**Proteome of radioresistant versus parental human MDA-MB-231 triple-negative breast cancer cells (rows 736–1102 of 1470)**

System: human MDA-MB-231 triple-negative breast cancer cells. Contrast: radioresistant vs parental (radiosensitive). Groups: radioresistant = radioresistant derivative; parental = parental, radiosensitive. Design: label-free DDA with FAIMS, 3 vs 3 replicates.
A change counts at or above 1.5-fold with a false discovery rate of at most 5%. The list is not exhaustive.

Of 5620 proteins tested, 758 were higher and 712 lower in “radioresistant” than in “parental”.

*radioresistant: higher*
Symbol,Fold
DSTN,2x
HSPE1,2x
SLC25A13,2x
PRKACA,2x
HMGA2,2x
DTX3L,2x
AKAP13,2x
GALE,2x
CD9,2x
ATP2B4,1.9x
CAPN1,1.9x
PLXNA1,1.9x
RPS6KA1,1.9x
CDC42EP3,1.9x
THNSL1,1.9x
PMS2,1.9x
TMEM245,1.9x
PLGRKT,1.9x
WDR43,1.9x
ABHD14B,1.9x
ATP5IF1,1.9x
ATP6V1H,1.9x
GNPDA1,1.9x
LGALS1,1.9x
SERPINB6,1.9x
ATL3,1.9x
LACTB2,1.9x
DNAJB2,1.9x
GEMIN8,1.9x
MITF,1.9x
TMEM87B,1.9x
MFSD1,1.9x
COG1,1.9x
PPP1R35,1.9x
MAGED2,1.9x
GATD3B,1.9x
ACTBL2,1.9x
ADA,1.9x
EXOC4,1.9x
SCAMP2,1.9x
DHRS11,1.9x
TIMMDC1,1.9x
GLS,1.9x
DPP9,1.9x
DMAC1,1.9x
S100A11,1.9x
VMA21,1.9x
SIGLEC1,1.9x
HMGCR,1.9x
STK26,1.9x
C18orf32,1.9x
SARDH,1.9x
PCYOX1,1.9x
ATP2C1,1.9x
TNPO3,1.9x
DSP,1.9x
IKBKB,1.9x
SLAIN2,1.9x
EEA1,1.9x
SH2D5,1.9x
ROCK2,1.9x
PIP4K2A,1.9x
ZFP36L1,1.9x
SP100,1.9x
ATG2B,1.9x
CAP2,1.8x
ACAA1,1.8x
TTK,1.8x
EPS15,1.8x
CD274,1.8x
NXN,1.8x
GGCT,1.8x
HMGB3,1.8x
BPNT2,1.8x
EZR,1.8x
PPP4R3B,1.8x
NDUFV3,1.8x
CAVIN3,1.8x
SWAP70,1.8x
LRP10,1.8x
SNX33,1.8x
CERT1,1.8x
GSR,1.8x
APRT,1.8x
TGFBR2,1.8x
CAV1,1.8x
CLIC1,1.8x
B2M,1.8x
PTGR1,1.8x
UBA1,1.8x
SPAG9,1.8x
PFKFB2,1.8x
CRYZ,1.8x
ACOT8,1.8x
S100A10,1.8x
CTSB,1.8x
CDK5RAP3,1.8x
AMPH,1.8x
PLPBP,1.8x
CHCHD2,1.8x
DPM3,1.8x
POR,1.8x
GSDME,1.8x
KLC4,1.8x
TDRD7,1.8x
WASHC2C,1.8x
ATM,1.8x
AKR7A2,1.8x
XIAP,1.8x
ABR,1.8x
RRAGC,1.8x
FARSB,1.8x
BTN2A1,1.8x
TMEM106B,1.8x
FLNA,1.8x
ME2,1.8x
ESYT2,1.8x
TP53I3,1.8x
SUCLG1,1.8x
EFL1,1.8x
DOCK9,1.8x
MAN2C1,1.8x
EPG5,1.8x
ERLEC1,1.8x
IGFBP4,1.8x
ITGA5,1.8x
MLPH,1.8x
NDUFA7,1.8x
EXOC1,1.8x
GTPBP10,1.8x
ECHDC1,1.8x
ARHGAP21,1.8x
UGDH,1.8x
PLS3,1.8x
CMIP,1.8x
NUDT3,1.8x
EPB41L1,1.8x
PLOD2,1.8x
PPP1R2,1.8x
HSPD1,1.7x
SGPP1,1.7x
SLC4A2,1.7x
CXorf38,1.7x
FNBP1,1.7x
STK39,1.7x
ME1,1.7x
UACA,1.7x
ATP5PO,1.7x
RNH1,1.7x
HADHB,1.7x
RECQL,1.7x
AFDN,1.7x
NDUFS2,1.7x
MADD,1.7x
MELK,1.7x
ASL,1.7x
ATP6V1A,1.7x
PTRHD1,1.7x
MTFR1L,1.7x
RFFL,1.7x
TAF6L,1.7x
UPP1,1.7x
PPIA,1.7x
LYPLA1,1.7x
MBLAC2,1.7x
GSTO1,1.7x
WDR44,1.7x
C1GALT1,1.7x
OGDH,1.7x
PACS1,1.7x
LSS,1.7x
REEP5,1.7x
AGK,1.7x
NDUFS4,1.7x
ITSN2,1.7x
CCDC88A,1.7x
SERINC1,1.7x
EXOC3,1.7x
FAM3C,1.7x
AIFM1,1.7x
HADHA,1.7x
VPS25,1.7x
CD151,1.7x

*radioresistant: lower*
Gene,Fold
ABHD5,2x
PARP1,2x
IPO5,2x
NOP9,2x
AQR,2x
ZNF629,1.9x
TNS2,1.9x
DNTTIP2,1.9x
H1-0,1.9x
COPS7A,1.9x
GPHN,1.9x
UTP20,1.9x
LRRC8E,1.9x
SRPK1,1.9x
PALLD,1.9x
CSRP1,1.9x
EMG1,1.9x
PDZD8,1.9x
MSI2,1.9x
SDAD1,1.9x
RGS10,1.9x
LAMTOR3,1.9x
NR2C2AP,1.9x
MSRB3,1.9x
SNRNP40,1.9x
CRNKL1,1.9x
GPN3,1.9x
WLS,1.9x
LSG1,1.9x
MSTO1,1.9x
RCC2,1.9x
DHX35,1.9x
GAR1,1.9x
HEXA,1.9x
LRRC8C,1.9x
TOR4A,1.9x
TCF12,1.9x
NUDT16,1.9x
RIOK1,1.9x
ATXN2,1.9x
AKAP8,1.9x
VEZF1,1.9x
NAT10,1.9x
MKRN2,1.9x
RBM6,1.9x
CDC20,1.9x
DNAJB11,1.9x
GSDMD,1.9x
TLK2,1.9x
LRRC42,1.9x
RNF2,1.9x
RAB35,1.9x
KNSTRN,1.9x
ITPK1,1.9x
PRPF19,1.9x
DTL,1.9x
BAZ1A,1.9x
DDX24,1.9x
UTP6,1.9x
SLC16A3,1.9x
IPO4,1.9x
TAB1,1.8x
SMTN,1.8x
MYL12B,1.8x
CLCC1,1.8x
ANKRD28,1.8x
TGS1,1.8x
DKK1,1.8x
SPIN1,1.8x
MDN1,1.8x
EXOSC3,1.8x
TRMT1,1.8x
CARS2,1.8x
PARG,1.8x
EXOSC4,1.8x
WDR77,1.8x
LSM14A,1.8x
PSRC1,1.8x
MIA3,1.8x
NFYA,1.8x
CDK2,1.8x
ELF2,1.8x
ADAT3,1.8x
RPL39,1.8x
CHD8,1.8x
SH3BP1,1.8x
CDKN2AIP,1.8x
ILF2,1.8x
TUBGCP3,1.8x
MAPK8,1.8x
FAM111B,1.8x
PPP2R5C,1.8x
NANP,1.8x
WDR48,1.8x
TSR1,1.8x
HNRNPUL1,1.8x
NUP50,1.8x
CHEK1,1.8x
CSTF3,1.8x
ENOPH1,1.8x
HMGB2,1.8x
HSPA4L,1.8x
UXT,1.8x
ANAPC2,1.8x
SEPHS2,1.8x
TRNT1,1.8x
ARNT,1.8x
MORF4L2,1.8x
DDX55,1.8x
TPP2,1.8x
TOMM22,1.8x
SNRPD1,1.8x
PROSER2,1.8x
PVR,1.8x
POLR3A,1.8x
GSTM3,1.8x
PARP2,1.8x
METTL1,1.8x
OGFRL1,1.7x
RBBP4,1.7x
GOLIM4,1.7x
ACTN1,1.7x
CASP3,1.7x
PPT1,1.7x
NUP54,1.7x
RWDD4,1.7x
DIS3L,1.7x
SDF4,1.7x
EMC3,1.7x
MCM5,1.7x
ZMYM3,1.7x
SLC7A1,1.7x
YBX3,1.7x
PSPH,1.7x
PCID2,1.7x
MAD2L1,1.7x
NUFIP1,1.7x
RAE1,1.7x
EP400,1.7x
RPL36AL,1.7x
SLC12A4,1.7x
THOC6,1.7x
AP1G2,1.7x
POLR1G,1.7x
MFAP1,1.7x
TRIM33,1.7x
SACS,1.7x
MYBBP1A,1.7x
TUBGCP4,1.7x
CCDC86,1.7x
PSMC3IP,1.7x
MRPL28,1.7x
PHF10,1.7x
UBAP2L,1.7x
CARM1,1.7x
TCEAL4,1.7x
CRKL,1.7x
RBM38,1.7x
HDAC2,1.7x
SLC39A6,1.7x
MRPL42,1.7x
RNPS1,1.7x
CKS1B,1.7x
TMPO,1.7x
EIF4A3,1.7x
ACTR5,1.7x
TUBB4A,1.7x
PRMT6,1.7x
GRWD1,1.7x
PAK4,1.7x
GSTP1,1.7x
TOE1,1.7x
TOMM40,1.7x
TLE1,1.7x
EIF2S2,1.7x
CSNK2A1,1.7x
COPS6,1.7x
BRD9,1.7x
ALG2,1.7x
SRC,1.7x
IQGAP3,1.7x
WDR5,1.7x
SLC39A10,1.7x
PNKP,1.7x